# Protein abundance in unstimulated human HFF-1 foreskin fibroblasts (rows 1–346 of 9013)

HFF-1 are human foreskin fibroblasts. Whole-cell lysates of unstimulated cells, serum-starved for 4 hours after 48 hours without a medium change, were analysed by single-shot label-free mass spectrometry as part of a multi-cell-line proteome atlas.

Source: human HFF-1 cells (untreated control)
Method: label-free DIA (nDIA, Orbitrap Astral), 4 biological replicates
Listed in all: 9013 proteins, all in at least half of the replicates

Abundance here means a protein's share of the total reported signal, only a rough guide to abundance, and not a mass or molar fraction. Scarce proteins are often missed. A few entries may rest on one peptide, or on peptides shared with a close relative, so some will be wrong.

| rank | gene | amount (%) |
| --- | --- | --- |
| 1 | H4C1 | 5.1 |
| 2 | ACTA2 | 3.1 |
| 3 | EEF1A1 | 1.3 |
| 4 | RPS27A | 1.3 |
| 5 | H1-4 | 1.1 |
| 6 | H2BC21 | 1.1 |
| 7 | ACTB | 1 |
| 8 | H2AC4/H2AC25 | 0.98 |
| 9 | GAPDH | 0.95 |
| 10 | VIM | 0.77 |
| 11 | ANXA2 | 0.74 |
| 12 | TUBB | 0.67 |
| 13 | PPIA | 0.59 |
| 14 | TUBA1B | 0.58 |
| 15 | PFN1 | 0.54 |
| 16 | PKM | 0.53 |
| 17 | H1-3 | 0.44 |
| 18 | TUBB4B | 0.43 |
| 19 | TPM4 | 0.41 |
| 20 | ACTG1 | 0.4 |
| 21 | ANXA5 | 0.38 |
| 22 | HSP90AB1 | 0.38 |
| 23 | CFL1 | 0.37 |
| 24 | YWHAB | 0.36 |
| 25 | S100A4 | 0.35 |
| 26 | YWHAZ | 0.35 |
| 27 | H2BC12L | 0.34 |
| 28 | ENO1 | 0.33 |
| 29 | H3C1 | 0.33 |
| 30 | RPSA | 0.3 |
| 31 | PRDX1 | 0.3 |
| 32 | S100A11 | 0.29 |
| 33 | LDHA | 0.28 |
| 34 | RPLP2 | 0.27 |
| 35 | HSPA8 | 0.27 |
| 36 | MYH14 | 0.25 |
| 37 | RPS13 | 0.24 |
| 38 | ALDOA | 0.24 |
| 39 | ANXA1 | 0.23 |
| 40 | ARF3 | 0.23 |
| 41 | FAU | 0.22 |
| 42 | MYH9 | 0.21 |
| 43 | HNRNPA2B1 | 0.21 |
| 44 | FLNA | 0.2 |
| 45 | S100A6 | 0.2 |
| 46 | PPIB | 0.2 |
| 47 | TUBB2A | 0.2 |
| 48 | PRDX6 | 0.2 |
| 49 | H1-5 | 0.19 |
| 50 | HSPA1A/HSPA1B | 0.19 |
| 51 | AHNAK | 0.18 |
| 52 | CRYM | 0.18 |
| 53 | HSPE1 | 0.18 |
| 54 | PGK1 | 0.17 |
| 55 | PKLR | 0.17 |
| 56 | HSPA5 | 0.17 |
| 57 | OR1M1 | 0.16 |
| 58 | LDHB | 0.16 |
| 59 | RDX | 0.16 |
| 60 | TUBB6 | 0.16 |
| 61 | HSP90AA1 | 0.16 |
| 62 | FLNC | 0.16 |
| 63 | ANXA6 | 0.15 |
| 64 | LMNA | 0.15 |
| 65 | EIF4A2 | 0.15 |
| 66 | ITGB6 | 0.15 |
| 67 | CALML3 | 0.15 |
| 68 | RPL6 | 0.14 |
| 69 | KRT7 | 0.14 |
| 70 | ACTN1 | 0.14 |
| 71 | PLP2 | 0.14 |
| 72 | MYL6 | 0.14 |
| 73 | RPS25 | 0.14 |
| 74 | TPM3 | 0.14 |
| 75 | RPS12 | 0.14 |
| 76 | RPL4 | 0.13 |
| 77 | TAGLN3 | 0.13 |
| 78 | PDIA3 | 0.13 |
| 79 | RPL13 | 0.13 |
| 80 | CKAP4 | 0.13 |
| 81 | H2AC21 | 0.13 |
| 82 | HSP90B1 | 0.13 |
| 83 | LGALS1 | 0.13 |
| 84 | GSTO1 | 0.13 |
| 85 | CALU | 0.13 |
| 86 | HSPB1 | 0.13 |
| 87 | MARCKS | 0.12 |
| 88 | S100A13 | 0.12 |
| 89 | LASP1 | 0.12 |
| 90 | RPL12 | 0.12 |
| 91 | RPL18 | 0.12 |
| 92 | RPS18 | 0.12 |
| 93 | RPL7 | 0.12 |
| 94 | EIF5A | 0.12 |
| 95 | RPS3 | 0.12 |
| 96 | YWHAE | 0.11 |
| 97 | UCHL1 | 0.11 |
| 98 | RPL7A | 0.11 |
| 99 | ATP5F1B | 0.11 |
| 100 | ATP5F1A | 0.11 |
| 101 | EEF2 | 0.11 |
| 102 | MYL12B/MYL12A | 0.11 |
| 103 | CLTC | 0.11 |
| 104 | TXN | 0.11 |
| 105 | CCDC158 | 0.11 |
| 106 | CLIC1 | 0.11 |
| 107 | RPS16 | 0.11 |
| 108 | TMSB4X | 0.11 |
| 109 | CSTB | 0.11 |
| 110 | CAVIN1 | 0.1 |
| 111 | RPS7 | 0.1 |
| 112 | RPS20 | 0.1 |
| 113 | CAPZA1 | 0.1 |
| 114 | ABRACL | 0.1 |
| 115 | TAGLN2 | 0.1 |
| 116 | EEF1G | 0.1 |
| 117 | MDH2 | 0.1 |
| 118 | HNRNPM | 0.1 |
| 119 | YWHAQ | 0.1 |
| 120 | CYB5R3 | 0.099 |
| 121 | RAB1B | 0.099 |
| 122 | NCL | 0.099 |
| 123 | TKT | 0.098 |
| 124 | FN1 | 0.098 |
| 125 | EEF1D | 0.097 |
| 126 | COX5B | 0.096 |
| 127 | HNRNPK | 0.095 |
| 128 | CD63 | 0.093 |
| 129 | SERPINH1 | 0.093 |
| 130 | SUB1 | 0.093 |
| 131 | RPL31 | 0.092 |
| 132 | HNRNPA1 | 0.092 |
| 133 | HNRNPCL3/HNRNPCL4 | 0.09 |
| 134 | ACTN4 | 0.09 |
| 135 | RPL14 | 0.09 |
| 136 | RPL11 | 0.089 |
| 137 | NME2 | 0.089 |
| 138 | UBE2NL | 0.088 |
| 139 | MYH10 | 0.088 |
| 140 | FDPS | 0.087 |
| 141 | RPL9 | 0.087 |
| 142 | PLEC | 0.087 |
| 143 | RPS4X | 0.086 |
| 144 | ARPC4 | 0.086 |
| 145 | SUMO2 | 0.086 |
| 146 | S100A10 | 0.086 |
| 147 | ZYX | 0.086 |
| 148 | TMSB10 | 0.085 |
| 149 | GSTP1 | 0.085 |
| 150 | RTN4 | 0.084 |
| 151 | HSPD1 | 0.084 |
| 152 | RAN | 0.084 |
| 153 | NPM1 | 0.084 |
| 154 | HSPA9 | 0.083 |
| 155 | VCP | 0.083 |
| 156 | CCT6A | 0.083 |
| 157 | P4HB | 0.083 |
| 158 | VCL | 0.082 |
| 159 | CD44 | 0.082 |
| 160 | TALDO1 | 0.082 |
| 161 | TRAP1 | 0.082 |
| 162 | RPL26 | 0.081 |
| 163 | MYL9 | 0.081 |
| 164 | SOD1 | 0.08 |
| 165 | MYL6B | 0.08 |
| 166 | CLTCL1 | 0.079 |
| 167 | LAMP1 | 0.079 |
| 168 | RPS19 | 0.078 |
| 169 | CTSB | 0.078 |
| 170 | PDIA6 | 0.077 |
| 171 | WDR1 | 0.077 |
| 172 | FSCN1 | 0.077 |
| 173 | TPM1 | 0.076 |
| 174 | RPL13A | 0.076 |
| 175 | PSMB6 | 0.076 |
| 176 | TPI1 | 0.075 |
| 177 | SNRPD3 | 0.075 |
| 178 | HNRNPU | 0.075 |
| 179 | RPL15 | 0.075 |
| 180 | CALD1 | 0.075 |
| 181 | PLIN3 | 0.074 |
| 182 | ACTR3B | 0.074 |
| 183 | NAP1L1 | 0.074 |
| 184 | UBE2D3 | 0.073 |
| 185 | HNRNPC | 0.073 |
| 186 | PGAM1 | 0.073 |
| 187 | ITGB1 | 0.073 |
| 188 | PRDX2 | 0.072 |
| 189 | PSMA6 | 0.072 |
| 190 | ARHGDIA | 0.071 |
| 191 | PRDX5 | 0.071 |
| 192 | ARF4 | 0.071 |
| 193 | RPS23 | 0.071 |
| 194 | RPS28 | 0.071 |
| 195 | YBX1 | 0.07 |
| 196 | LCP1 | 0.07 |
| 197 | CSRP1 | 0.07 |
| 198 | AKR1D1 | 0.07 |
| 199 | RPS26 | 0.07 |
| 200 | DDX39A | 0.069 |
| 201 | SRI | 0.069 |
| 202 | LGALS3 | 0.068 |
| 203 | CAP1 | 0.068 |
| 204 | MAP4 | 0.068 |
| 205 | PHB1 | 0.068 |
| 206 | CNN2 | 0.068 |
| 207 | IQGAP1 | 0.068 |
| 208 | HMGB3 | 0.068 |
| 209 | RPLP0 | 0.067 |
| 210 | RPL27A | 0.067 |
| 211 | UBA1 | 0.067 |
| 212 | RAD23B | 0.067 |
| 213 | RPL10A | 0.066 |
| 214 | COTL1 | 0.066 |
| 215 | HMGB1 | 0.065 |
| 216 | RPS2 | 0.065 |
| 217 | G6PD | 0.065 |
| 218 | PARK7 | 0.065 |
| 219 | SLC2A1 | 0.065 |
| 220 | SEPTIN11 | 0.065 |
| 221 | RPS9 | 0.065 |
| 222 | PCBP1 | 0.064 |
| 223 | CLIC4 | 0.064 |
| 224 | TMED9 | 0.063 |
| 225 | PABPC1 | 0.063 |
| 226 | RAB7A | 0.063 |
| 227 | HMGA1 | 0.063 |
| 228 | VDAC1 | 0.063 |
| 229 | SH3BGRL3 | 0.063 |
| 230 | CANX | 0.063 |
| 231 | RPL17 | 0.062 |
| 232 | TXNDC17 | 0.062 |
| 233 | BASP1 | 0.062 |
| 234 | MSN | 0.061 |
| 235 | SLC25A5 | 0.061 |
| 236 | RPS8 | 0.061 |
| 237 | VDAC2 | 0.06 |
| 238 | COX4I1 | 0.06 |
| 239 | NME1 | 0.06 |
| 240 | NACA | 0.059 |
| 241 | RPS10 | 0.059 |
| 242 | THY1 | 0.059 |
| 243 | RPS14 | 0.058 |
| 244 | RPL8 | 0.058 |
| 245 | RPN1 | 0.058 |
| 246 | TXNDC5 | 0.058 |
| 247 | SH3BGRL | 0.058 |
| 248 | EIF4A1 | 0.058 |
| 249 | NACA2 | 0.058 |
| 250 | SLC25A3 | 0.058 |
| 251 | PDIA4 | 0.057 |
| 252 | RPS3A | 0.057 |
| 253 | RPL35A | 0.057 |
| 254 | RNH1 | 0.057 |
| 255 | TLN1 | 0.056 |
| 256 | CAPN1 | 0.056 |
| 257 | PHB2 | 0.056 |
| 258 | TAGLN | 0.056 |
| 259 | RPL5 | 0.056 |
| 260 | SFPQ | 0.056 |
| 261 | SRSF3 | 0.055 |
| 262 | MYDGF | 0.055 |
| 263 | ATP5MK | 0.055 |
| 264 | VAT1 | 0.055 |
| 265 | PSMA8 | 0.055 |
| 266 | ALDH1A1 | 0.055 |
| 267 | RPL23A | 0.054 |
| 268 | PCBP2 | 0.054 |
| 269 | EIF4H | 0.054 |
| 270 | BANF1 | 0.054 |
| 271 | GNAI1 | 0.054 |
| 272 | MYOF | 0.054 |
| 273 | PHGDH | 0.053 |
| 274 | ST13 | 0.053 |
| 275 | SYNCRIP | 0.053 |
| 276 | AHCY | 0.053 |
| 277 | ALDOC | 0.053 |
| 278 | PSMB2 | 0.053 |
| 279 | PPIAL4H | 0.053 |
| 280 | STMN1 | 0.052 |
| 281 | ADH5 | 0.052 |
| 282 | HNRNPA3 | 0.052 |
| 283 | ATP6V1G1 | 0.052 |
| 284 | FKBP9 | 0.052 |
| 285 | XRCC5 | 0.052 |
| 286 | RPL29 | 0.052 |
| 287 | HNRNPH1 | 0.052 |
| 288 | RHOA | 0.052 |
| 289 | CTSD | 0.052 |
| 290 | GANAB | 0.052 |
| 291 | CALM1/CALM2/CALM3 | 0.051 |
| 292 | PRDX3 | 0.051 |
| 293 | RPS6 | 0.051 |
| 294 | CAV1 | 0.051 |
| 295 | CPNE1 | 0.051 |
| 296 | MGST1 | 0.051 |
| 297 | DAD1 | 0.051 |
| 298 | RPL24 | 0.051 |
| 299 | SPTBN2 | 0.05 |
| 300 | PABPN1 | 0.05 |
| 301 | PTMS | 0.05 |
| 302 | DSTN | 0.05 |
| 303 | GDI2 | 0.05 |
| 304 | RPS24 | 0.049 |
| 305 | MDH1 | 0.049 |
| 306 | PEA15 | 0.049 |
| 307 | RPL21 | 0.049 |
| 308 | CNTNAP5 | 0.049 |
| 309 | DDOST | 0.049 |
| 310 | ACAT2 | 0.049 |
| 311 | APRT | 0.048 |
| 312 | UBE2I | 0.048 |
| 313 | CDC42 | 0.048 |
| 314 | RPS10P5 | 0.048 |
| 315 | YWHAH | 0.048 |
| 316 | CCT8 | 0.048 |
| 317 | RPL27 | 0.047 |
| 318 | CAPZB | 0.047 |
| 319 | TUBA3C/TUBA3D | 0.047 |
| 320 | DPYSL2 | 0.047 |
| 321 | ANPEP | 0.047 |
| 322 | RAB5A | 0.047 |
| 323 | RPL3 | 0.047 |
| 324 | HMGB2 | 0.047 |
| 325 | SEPTIN2 | 0.047 |
| 326 | NQO1 | 0.047 |
| 327 | RAP1B | 0.047 |
| 328 | CCT3 | 0.047 |
| 329 | PSMA1 | 0.046 |
| 330 | DHX9 | 0.046 |
| 331 | ILF2 | 0.046 |
| 332 | MIF | 0.046 |
| 333 | HADHB | 0.046 |
| 334 | RAC1 | 0.045 |
| 335 | PYGM | 0.045 |
| 336 | ANXA4 | 0.045 |
| 337 | CCT2 | 0.045 |
| 338 | ATP1A1 | 0.045 |
| 339 | KHSRP | 0.045 |
| 340 | RPL35 | 0.044 |
| 341 | RPL34 | 0.044 |
| 342 | ACTR3 | 0.044 |
| 343 | HNRNPD | 0.044 |
| 344 | RPS11 | 0.044 |
| 345 | DPYSL3 | 0.044 |
| 346 | PRKCSH | 0.044 |

Alongside histones and translation machinery, the top includes smooth muscle actin, vimentin, annexins, tropomyosin 4, S100A4, myosin-9 and filamin A, a cytoskeletal profile typical of cultured fibroblasts. Fibroblast-associated proteins endosialin (CD248) and MXRA8 are detected further down.